phosphoenolpyruvate carboxylase (GLYMA_10G205500) in Glycine max

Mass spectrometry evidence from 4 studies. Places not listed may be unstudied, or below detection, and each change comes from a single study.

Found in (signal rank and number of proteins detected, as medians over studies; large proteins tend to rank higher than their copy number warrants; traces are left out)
• leaf: #390 of 4500 (2 studies, 270 to 520)
• root: #1000 of 5500 (1 study)
• radicle: #1400 of 3100 (1 study)

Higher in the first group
• low phosphate vs high phosphate [first trifoliate leaves of soybean (Williams 82) seedlings grown hydroponically]: 2.2-fold (n=3)